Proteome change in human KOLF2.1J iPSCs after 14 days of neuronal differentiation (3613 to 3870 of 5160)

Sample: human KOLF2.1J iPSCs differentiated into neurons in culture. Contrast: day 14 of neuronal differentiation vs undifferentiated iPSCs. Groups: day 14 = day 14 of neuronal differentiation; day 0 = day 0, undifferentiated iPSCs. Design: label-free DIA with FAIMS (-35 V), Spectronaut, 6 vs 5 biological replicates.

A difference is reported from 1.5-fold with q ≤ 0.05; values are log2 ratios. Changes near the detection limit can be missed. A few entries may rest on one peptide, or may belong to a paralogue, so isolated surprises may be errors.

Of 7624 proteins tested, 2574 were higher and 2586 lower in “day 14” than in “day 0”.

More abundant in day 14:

| gene | accession | log2 ratio | replicates agreeing |
| --- | --- | --- | --- |
| CCNY | Q8ND76 | +1.2 | 6/6 |
| POMGNT2 | Q8NAT1 | +1.2 | 6/6 |
| NDUFA10 | O95299 | +1.2 | 6/6 |
| SARAF | Q96BY9 | +1.2 | 6/6 |
| AP1M1 | Q9BXS5 | +1.2 | 6/6 |
| SNX15 | Q9NRS6 | +1.2 | 6/6 |
| RBCK1 | Q9BYM8 | +1.2 | 6/6 |
| RTL8A | Q9BWD3 | +1.2 | 3/3 |
| SEC13 | P55735 | +1.2 | 6/6 |
| ANKIB1 | Q9P2G1 | +1.2 | 6/6 |
| GRK2 | P25098 | +1.2 | 6/6 |
| C7orf25 | Q9BPX7 | +1.2 | 6/6 |
| CLPP | Q16740 | +1.2 | 6/6 |
| PPP2CB | P62714 | +1.2 | 6/6 |
| AKR1B1 | P15121 | +1.2 | 6/6 |
| IFIT5 | Q13325 | +1.2 | 6/6 |
| SFXN1 | Q9H9B4 | +1.2 | 6/6 |
| PHPT1 | Q9NRX4 | +1.2 | 6/6 |
| ACSS2 | Q9NR19 | +1.2 | 6/6 |
| CD59 | P13987 | +1.2 | 6/6 |
| H6PD | O95479 | +1.2 | 6/6 |
| AFF1 | P51825 | +1.2 | 2/2 |
| HACE1 | Q8IYU2 | +1.2 | 6/6 |
| INSR | P06213 | +1.2 | 6/6 |
| CDR2L | Q86X02 | +1.2 | 6/6 |
| ADAM9 | Q13443 | +1.2 | 6/6 |
| ACADSB | P45954 | +1.2 | 6/6 |
| BRI3 | O95415 | +1.2 | 6/6 |
| ETFB | P38117 | +1.2 | 6/6 |
| UBE2M | P61081 | +1.2 | 6/6 |
| CORO2A | Q92828 | +1.2 | 6/6 |
| FKBP7 | Q9Y680 | +1.2 | 6/6 |
| ERCC4 | Q92889 | +1.2 | 6/6 |
| ALS2 | Q96Q42 | +1.2 | 6/6 |
| DVL1 | O14640 | +1.2 | 6/6 |
| FAM169A | Q9Y6X4 | +1.2 | 6/6 |
| RTL9 | Q8NET4 | +1.2 | 6/6 |
| HYAL2 | Q12891 | +1.2 | 3/3 |
| KDM4B | A0A0C4DFL8 | +1.2 | 6/6 |
| ARFGEF2 | Q9Y6D5 | +1.2 | 6/6 |
| NCKAP1 | Q9Y2A7 | +1.2 | 6/6 |
| KBTBD2 | Q8IY47 | +1.2 | 6/6 |
| ATP6V1G2 | O95670 | +1.2 | 6/6 |
| RABGAP1 | Q9Y3P9 | +1.2 | 6/6 |
| COMMD9 | Q9P000 | +1.2 | 6/6 |
| ULK3 | Q6PHR2 | +1.2 | 6/6 |
| TBC1D20 | Q96BZ9 | +1.2 | 6/6 |
| RFX1 | P22670 | +1.2 | 6/6 |
| RABEP2 | Q9H5N1 | +1.2 | 6/6 |
| SPECC1L | Q69YQ0 | +1.2 | 6/6 |
| SAMM50 | Q9Y512 | +1.2 | 6/6 |
| ARL6 | Q9H0F7 | +1.2 | 6/6 |
| HAUS2 | Q9NVX0 | +1.2 | 2/2 |
| GABRA3 | P34903 | +1.2 | 6/6 |
| GDI2 | P50395 | +1.2 | 6/6 |
| VKORC1L1 | Q8N0U8 | +1.2 | 6/6 |
| AKT2 | P31751 | +1.2 | 3/3 |
| CALM1/CALM2/CALM3 | P0DP23 | +1.2 | 6/6 |
| FHIP1A | Q05DH4 | +1.2 | 4/4 |
| ZSWIM6 | Q9HCJ5 | +1.2 | 5/5 |
| ZNF512 | Q96ME7 | +1.2 | 6/6 |
| EXOC3 | O60645 | +1.2 | 6/6 |
| AKR7A2 | O43488 | +1.2 | 6/6 |
| MYH4 | Q9Y623 | +1.2 | 4/4 |
| ZZEF1 | O43149 | +1.2 | 6/6 |
| ARF4 | P18085 | +1.2 | 6/6 |
| NDUFS2 | O75306 | +1.2 | 6/6 |
| VPS53 | Q5VIR6 | +1.2 | 6/6 |
| AMOTL2 | Q9Y2J4 | +1.2 | 6/6 |
| STMN1 | P16949 | +1.2 | 6/6 |
| HIC2 | Q96JB3 | +1.2 | 6/6 |
| VAPA | Q9P0L0 | +1.1 | 6/6 |
| ARHGAP44 | Q17R89 | +1.1 | 5/5 |
| MTPN | P58546 | +1.1 | 6/6 |
| LRRC49 | Q8IUZ0 | +1.1 | 6/6 |
| NIT1 | Q86X76 | +1.1 | 6/6 |
| GON4L | Q3T8J9 | +1.1 | 6/6 |
| PCCA | P05165 | +1.1 | 6/6 |
| RAB5C | P51148 | +1.1 | 6/6 |
| MTX2 | O75431 | +1.1 | 6/6 |
| MAPRE1 | Q15691 | +1.1 | 6/6 |
| ZNF618 | Q5T7W0 | +1.1 | 6/6 |
| ABLIM1 | O14639 | +1.1 | 6/6 |
| BAZ1A | Q9NRL2 | +1.1 | 5/6 |
| MINDY3 | Q9H8M7 | +1.1 | 6/6 |
| TMEM14C | Q9P0S9 | +1.1 | 6/6 |
| TTC9 | Q92623 | +1.1 | 6/6 |
| RRAGA | Q7L523 | +1.1 | 6/6 |
| ZER1 | Q7Z7L7 | +1.1 | 5/5 |
| GPR50 | Q13585 | +1.1 | 6/6 |
| RPS6KA2 | Q15349 | +1.1 | 6/6 |
| ENTPD6 | O75354 | +1.1 | 6/6 |
| MAP2K4 | P45985 | +1.1 | 6/6 |
| NDFIP1 | Q9BT67 | +1.1 | 6/6 |
| SLAIN2 | Q9P270 | +1.1 | 6/6 |
| TMEM70 | Q9BUB7 | +1.1 | 6/6 |
| CD81 | P60033 | +1.1 | 6/6 |
| ME2 | P23368 | +1.1 | 6/6 |
| NAXE | Q8NCW5 | +1.1 | 6/6 |
| MAP4K4 | A0A0D9SEY1 | +1.1 | 6/6 |
| WIPF2 | Q8TF74 | +1.1 | 6/6 |
| SHTN1 | A0MZ66 | +1.1 | 6/6 |
| BARGIN | Q6ZT62 | +1.1 | 6/6 |
| ANKRD46 | Q86W74 | +1.1 | 6/6 |
| GARS1 | P41250 | +1.1 | 6/6 |
| SGTA | O43765 | +1.1 | 6/6 |
| KLF12 | Q9Y4X4 | +1.1 | 6/6 |
| RTL1 | A6NKG5 | +1.1 | 6/6 |
| NIPSNAP1 | Q9BPW8 | +1.1 | 6/6 |
| ACTR3 | P61158 | +1.1 | 6/6 |
| LGALS8 | O00214 | +1.1 | 6/6 |
| ZNF385A | Q96PM9 | +1.1 | 6/6 |
| ERGIC1 | Q969X5 | +1.1 | 6/6 |
| TDG | Q13569 | +1.1 | 6/6 |
| NPEPPS | P55786 | +1.1 | 6/6 |
| SSH1 | Q8WYL5 | +1.1 | 6/6 |
| SCARB2 | Q14108 | +1.1 | 6/6 |
| NME3 | Q13232 | +1.1 | 6/6 |
| GOT1 | P17174 | +1.1 | 6/6 |
| ZSWIM8 | A7E2V4 | +1.1 | 6/6 |
| GNA13 | Q14344 | +1.1 | 6/6 |
| PFDN2 | Q9UHV9 | +1.1 | 6/6 |
| XPNPEP1 | Q9NQW7 | +1.1 | 6/6 |
| KIF3B | O15066 | +1.1 | 6/6 |
| MANEAL | Q5VSG8 | +1.1 | 6/6 |
| PPM1A | P35813 | +1.1 | 6/6 |
| COMT | P21964 | +1.1 | 6/6 |
| LAMA5 | O15230 | +1.1 | 6/6 |
| A0A3B3ITR4 | A0A3B3ITR4 | +1.1 | 5/5 |

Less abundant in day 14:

| gene name | accession | log2 ratio | replicates agreeing |
| --- | --- | --- | --- |
| PNO1 | Q9NRX1 | -1.1 | 6/6 |
| DDX3X | A0A0D9SF53 | -1.1 | 6/6 |
| HSP90B1 | P14625 | -1.1 | 6/6 |
| RPL27 | P61353 | -1.1 | 6/6 |
| MUL1 | Q969V5 | -1.1 | 6/6 |
| CCNL2 | Q96S94 | -1.1 | 6/6 |
| EIF4ENIF1 | Q9NRA8 | -1.1 | 6/6 |
| ZCCHC14 | A0A590UJW6 | -1.1 | 3/3 |
| PTPN12 | Q05209 | -1.1 | 6/6 |
| RPL13A | P40429 | -1.1 | 6/6 |
| CNOT7 | Q9UIV1 | -1.1 | 6/6 |
| EMC10 | Q5UCC4 | -1.1 | 6/6 |
| PHF10 | Q8WUB8 | -1.1 | 2/2 |
| SFSWAP | Q12872 | -1.1 | 6/6 |
| SLC25A21 | Q9BQT8 | -1.1 | 6/6 |
| BTBD2 | Q9BX70 | -1.1 | 6/6 |
| MSN | P26038 | -1.1 | 6/6 |
| ZFP36L1 | Q07352 | -1.0 | 6/6 |
| ECHDC1 | Q9NTX5 | -1.0 | 6/6 |
| CMSS1 | Q9BQ75 | -1.0 | 6/6 |
| B3GLCT | Q6Y288 | -1.0 | 5/5 |
| USF2 | Q15853 | -1.0 | 6/6 |
| BAZ2A | Q9UIF9 | -1.0 | 6/6 |
| DEGS1 | O15121 | -1.0 | 6/6 |
| CPSF4 | O95639 | -1.0 | 6/6 |
| NOL9 | Q5SY16 | -1.0 | 6/6 |
| MGAT2 | Q10469 | -1.0 | 6/6 |
| PMS2 | P54278 | -1.0 | 6/6 |
| TTF2 | Q9UNY4 | -1.0 | 6/6 |
| RECQL | P46063 | -1.0 | 6/6 |
| MSMO1 | Q15800 | -1.0 | 6/6 |
| PSIP1 | O75475 | -1.0 | 6/6 |
| NUP188 | Q5SRE5 | -1.0 | 6/6 |
| TSEN15 | A0A2R8Y5L0 | -1.0 | 6/6 |
| C1orf52 | Q8N6N3 | -1.0 | 6/6 |
| EPB41L4B | Q9H329 | -1.0 | 5/5 |
| ARHGEF1 | Q92888 | -1.0 | 6/6 |
| TAX1BP1 | Q86VP1 | -1.0 | 5/5 |
| TMEM135 | Q86UB9 | -1.0 | 3/3 |
| TBC1D13 | Q9NVG8 | -1.0 | 6/6 |
| SYT6 | Q5T7P8 | -1.0 | 6/6 |
| RNF114 | Q9Y508 | -1.0 | 6/6 |
| SLC5A6 | Q9Y289 | -1.0 | 6/6 |
| PRPF40A | O75400 | -1.0 | 6/6 |
| VSNL1 | P62760 | -1.0 | 6/6 |
| KIAA2013 | Q8IYS2 | -1.0 | 6/6 |
| INPP5J | Q15735 | -1.0 | 6/6 |
| CWC15 | Q9P013 | -1.0 | 6/6 |
| SMIM20 | Q8N5G0 | -1.0 | 6/6 |
| BRD8 | Q9H0E9 | -1.0 | 6/6 |
| FASN | P49327 | -1.0 | 6/6 |
| CPNE2 | Q96FN4 | -1.0 | 6/6 |
| NRDC | O43847 | -1.0 | 6/6 |
| TOX4 | O94842 | -1.0 | 6/6 |
| FCHSD1 | Q86WN1 | -1.0 | 6/6 |
| HSDL2 | Q6YN16 | -1.0 | 6/6 |
| THOC1 | Q96FV9 | -1.0 | 6/6 |
| CCDC134 | Q9H6E4 | -1.0 | 6/6 |
| MRM2 | Q9UI43 | -1.0 | 5/5 |
| PPIG | Q13427 | -1.0 | 6/6 |
| ARID4B | Q4LE39 | -1.0 | 5/6 |
| CDK8 | P49336 | -1.0 | 6/6 |
| EIF4H | Q15056 | -1.0 | 6/6 |
| MAK16 | Q9BXY0 | -1.0 | 6/6 |
| DIDO1 | Q9BTC0 | -1.0 | 6/6 |
| ELOA | Q14241 | -1.0 | 6/6 |
| TPT1 | P13693 | -1.0 | 6/6 |
| L3MBTL3 | Q96JM7 | -1.0 | 6/6 |
| CSTF1 | Q05048 | -1.0 | 6/6 |
| CALU | O43852 | -1.0 | 6/6 |
| PARD3 | Q8TEW0 | -1.0 | 6/6 |
| IRF2BP2 | Q7Z5L9 | -1.0 | 6/6 |
| MIDEAS | A0A1C7CYX1 | -1.0 | 6/6 |
| CASP6 | P55212 | -1.0 | 6/6 |
| PA2G4 | Q9UQ80 | -1.0 | 6/6 |
| ZMYM2 | Q9UBW7 | -1.0 | 6/6 |
| TDRD3 | Q9H7E2 | -1.0 | 6/6 |
| APIP | Q96GX9 | -1.0 | 6/6 |
| RSRC1 | Q96IZ7 | -1.0 | 6/6 |
| THOC6 | Q86W42 | -1.0 | 6/6 |
| IKBIP | Q70UQ0 | -1.0 | 6/6 |
| LAMP1 | P11279 | -1.0 | 6/6 |
| PQBP1 | O60828 | -1.0 | 6/6 |
| FAM3C | Q92520 | -1.0 | 6/6 |
| BOD1L1 | Q8NFC6 | -1.0 | 6/6 |
| RPL35 | P42766 | -1.0 | 6/6 |
| PARP1 | P09874 | -1.0 | 6/6 |
| HELZ | P42694 | -1.0 | 6/6 |
| RPL32 | P62910 | -1.0 | 6/6 |
| UBXN4 | Q92575 | -1.0 | 6/6 |
| MORC3 | Q14149 | -1.0 | 6/6 |
| CACTIN | Q8WUQ7 | -1.0 | 6/6 |
| PRPF3 | O43395 | -1.0 | 6/6 |
| RFXAP | O00287 | -1.0 | 6/6 |
| NAA15 | Q9BXJ9 | -1.0 | 6/6 |
| UBE3D | Q7Z6J8 | -1.0 | 6/6 |
| PAPOLA | P51003 | -1.0 | 6/6 |
| ZNHIT6 | Q9NWK9 | -1.0 | 4/4 |
| QRICH1 | Q2TAL8 | -1.0 | 5/6 |
| RDX | P35241 | -1.0 | 6/6 |
| ZFYVE21 | Q9BQ24 | -1.0 | 6/6 |
| RPS28 | P62857 | -1.0 | 6/6 |
| EEF1B2 | P24534 | -1.0 | 6/6 |
| PSMB6 | P28072 | -1.0 | 6/6 |
| ALDH18A1 | P54886 | -1.0 | 6/6 |
| UMPS | P11172 | -1.0 | 6/6 |
| ARIH2 | O95376 | -1.0 | 6/6 |
| AGO2 | Q9UKV8 | -1.0 | 6/6 |
| METTL14 | Q9HCE5 | -1.0 | 6/6 |
| ANAPC2 | Q9UJX6 | -1.0 | 6/6 |
| WDR46 | O15213 | -1.0 | 6/6 |
| XIAP | P98170 | -1.0 | 6/6 |
| PRDX6 | P30041 | -1.0 | 6/6 |
| TRMT5 | Q32P41 | -1.0 | 6/6 |
| KAT7 | O95251 | -1.0 | 6/6 |
| PDCL3 | Q9H2J4 | -1.0 | 6/6 |
| BCL7C | Q8WUZ0 | -1.0 | 5/6 |
| FNBP4 | Q8N3X1 | -1.0 | 5/5 |
| TRIP4 | Q15650 | -1.0 | 6/6 |
| MSH3 | P20585 | -1.0 | 6/6 |
| PWWP2A | Q96N64 | -1.0 | 6/6 |
| AHCY | P23526 | -1.0 | 6/6 |
| HECTD1 | Q9ULT8 | -1.0 | 6/6 |
| ZBTB48 | P10074 | -1.0 | 5/5 |
| TBC1D23 | Q9NUY8 | -1.0 | 6/6 |
| EDF1 | O60869 | -1.0 | 6/6 |
| TRNAU1AP | Q9NX07 | -1.0 | 5/5 |
| POU2F1 | P14859 | -1.0 | 6/6 |
| ERCC3 | P19447 | -1.0 | 6/6 |